## Elane – Neutrophil elastase in Mus musculus

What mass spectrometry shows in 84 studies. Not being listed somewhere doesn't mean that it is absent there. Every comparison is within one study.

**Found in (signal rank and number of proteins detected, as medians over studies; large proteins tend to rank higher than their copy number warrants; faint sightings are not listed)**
* bone marrow inflammatory monocytes | rank 22 of 6700 (1 study)
* lineage-negative bone marrow cells | rank 22 of 4000 (1 study)
* blood myeloid cells | rank 45 of 6000 (1 study)
* bone marrow neutrophils | rank 54 of 3700 (4 studies, 10 to 110)
* calvaria | rank 79 of 4600 (1 study)
* bone marrow | rank 65 of 2600 (5 studies, 21 to 460)
* monocytic MDSCs | rank 89 of 1900 (1 study)
* blood progenitor cells | rank 190 of 8300 (1 study)
* pelvis | rank 160 of 6100 (1 study)
* forearm bone | rank 170 of 6400 (1 study)
* bone marrow monocytes | rank 170 of 4100 (1 study)
* femur | rank 180 of 3700 (2 studies, 160 to 210)
* AML cells | rank 250 of 5600 (1 study)
* lung neutrophils | rank 240 of 4000 (2 studies, 64 to 420)
* saliva | rank 250 of 2700 (1 study)
* bronchoalveolar lavage fluid | rank 280 of 1300 (2 studies, 250 to 310)
* LSK hematopoietic stem and progenitor cells | rank 320 of 1500 (1 study)
* cochlea | rank 340 of 1300 (1 study)
* preosteoclasts | rank 710 of 5600 (1 study)
* bone marrow stromal cells | rank 360 of 800 (1 study)
* synovial fluid | rank 570 of 2000 (1 study)
* splenic red pulp macrophages | rank 1000 of 6400 (1 study)
* Hoxb8-derived neutrophils | rank 960 of 3900 (1 study)
* kidney abscess (Mus musculus with Staphylococcus aureus) | rank 720 of 2100 (1 study)
* urine | rank 420 of 610 (3 studies, 290 to 950)
* leukemia stem cells | rank 1700 of 6100 (2 studies, 36 to 3400)
* spleen | rank 1800 of 6600 (11 studies, middle half 740 to 2900)
* Hoxb8 progenitor cells | rank 1700 of 4800 (1 study)
* lung | rank 2100 of 6000 (14 studies, middle half 1700 to 2800)
* fetal liver HSPCs | rank 1700 of 3800 (1 study)
* abscess interface (Mus musculus with Staphylococcus aureus) | rank 1300 of 2200 (1 study)
* cecal contents (microbial community with Mus musculus) | rank 1200 of 1800 (1 study)
* bone marrow-derived dendritic cells | rank 1700 of 3200 (1 study)
* hematopoietic stem cells | rank 2300 of 5100 (2 studies, 480 to 4200)
* spinal cord macrophages | rank 3300 of 8400 (1 study)
* bone marrow-derived macrophages | rank 2700 of 4900 (2 studies, 540 to 4900)
* colon (Mus musculus with Citrobacter rodentium) | rank 3000 of 4700 (1 study)
* glomerulus | rank 4000 of 6300 (1 study)
* glomeruli | rank 6600 of 9700 (1 study)

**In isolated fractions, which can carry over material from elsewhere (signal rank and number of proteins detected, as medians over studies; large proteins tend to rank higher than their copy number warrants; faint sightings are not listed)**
* bone marrow neutrophils, neutrophil extracellular traps | rank 45 of 4600 (1 study)
* bone marrow neutrophils, neutrophil extracellular traps (Mus musculus with SFTS virus) | rank 62 of 4200 (1 study)
* bone marrow c-Kit+ cells, culture medium | rank 70 of 1000 (1 study)
* bone marrow, membranes | rank 720 of 8500 (1 study)
* bone marrow, cytoplasm | rank 1600 of 7300 (1 study)
* lung, nuclear extract | rank 2200 of 7400 (1 study)

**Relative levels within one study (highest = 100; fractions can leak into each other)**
* bone marrow 100, spleen 10, lung 6
* paw skin 100, dorsal root ganglion 12

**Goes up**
* 12 days after Trypanosoma brucei brucei infection vs before infection, in haptoglobin-knockout mice — blood plasma of haptoglobin-knockout mice — quantified only in Hp-/-, infected (n=3)
* DSS colitis day 10 vs healthy — decellularized extracellular matrix of colon from mice — 1.9× (n=5)
* DSS colitis day 38 vs healthy — decellularized extracellular matrix of colon from mice — 6× (n=5)
* DSS colitis day 80 vs healthy — decellularized extracellular matrix of colon from mice — 13× (n=5)
* treated vs untreated — distal colon of mice — quantified only in distal colon treated (n=8)
* RDEB vs wild type, 3-4 weeks old — forepaws of mice — quantified only in RDEB 4 wk (n=3)
* ischemia-reperfusion injury vs sham, both on methionine-deprived diet — kidney of male mice — quantified only in IRI Met-deprived (n=3)
* chronic hypoxia added to high-fat diet and L-NAME vs high-fat diet and L-NAME alone — left ventricle of adult mice — quantified only in LV RV-HFpEF (n=5)
* Slc6a6 (TauT) knockout vs wild type — Lin-negative leukemia stem cells sorted from spleens of leukemic mice — 24× (n=5)
* CDAHFD vs regular chow — liver of mice — 3.6× (n=6)
* hepatocyte Tsc1 knockout with RagA GTP vs wild type — livers of adult female mice after 24 h fasting — 1.8× (n=4)
* liver-specific Lonp1 knockout vs wild type — liver of mice — 2.7× (n=3)
* Bothrops jararaca venom (3 h) vs saline — lung of mice — 2.6× (n=6)
* monocytic MDSC vs TAM — purified monocytic myeloid-derived suppressor cells differentiated ex vivo from bone marrow of C57BL/6 mice vs ex vivo differentiated bone marrow-derived myeloid cells of C57BL/6 mice cultured in B16F0-MCSF conditioned medium — 12× (n=3)
* cerulein-induced acute pancreatitis vs sham — pancreas of mice — 5.8× (n=6)
* treated vs untreated — proximal colon of mice — quantified only in proximal colon treated (n=8)
* imiquimod with vehicle gel vs vehicle gel only — back skin of adult mice — 3.4× (n=6)

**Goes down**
* GATA-2 -77 enhancer mutant vs wild type — FACS-sorted blood progenitor cells from mice — 4.2× (n=3)
* methyl beta-cyclodextrin (24 h) vs vehicle — membrane fraction of bone marrow cells from INR leukemic mice cultured ex vivo — 3× (n=3)
* Compound 27 Elovl1 inhibitor (5 days) vs vehicle — cytoplasmic fraction of bone marrow cells from INR leukemic mice co-cultured with bone marrow endothelial cells — 1.8× (n=3)
* Compound 27 Elovl1 inhibitor (7 days) vs vehicle — membrane fraction of bone marrow cells from INR leukemic mice co-cultured with bone marrow endothelial cells — 2.5× (n=3)
* chronic inflammation vs control, in CD11b-low precursors — Ly6C-high CD11b-low monocytes (homeostatic osteoclast precursors) sorted from bone marrow of mice — 2.1× (n=4)
* CD3/CD28 stimulation for 48 h vs not stimulated, Foxk1 knockout — CD8+ T cells from wild-type mice — quantified only in KO unstimulated (n=4)
* methionine-deprived diet vs control diet, both after ischemia-reperfusion injury — kidney of male mice — 2× (n=3)
* Cideb ASO vs control ASO, both on CDAHFD — liver of mice fed a choline-deficient, L-amino acid-defined, high-fat diet — 2.4× (n=6)
* Ba-EVs (periodontitis model) vs control EVs — extracellular vesicles from mouse macrophage cultures — 1.5× (n=3)
* zileuton vs vehicle gel, both with imiquimod — back skin of adult mice — 4.2× (n=6)
* cligosiban vs vehicle gel, both with imiquimod — back skin of adult mice — 9.5× (n=6)
* anti-IL-17RA antibody vs vehicle gel, both with imiquimod — back skin of adult mice — 9× (n=6)
* 4 weeks vs 1 week of age — spleen of C57BL/6J mice — 2.2× (n=10)

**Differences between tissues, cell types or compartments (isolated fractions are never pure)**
* abscess vs cortex, 4 days post infection — Mus musculus — quantified only in Abscess 4 dpi (n=3)
* lung vs liver, ZT7 — Mus musculus nuclear extract — 7× higher (n=3)
* lung vs liver, ZT10 — Mus musculus nuclear extract — 14× higher (n=3)
* thymus vs spleen — Mus musculus — quantified only in spleen (n=3)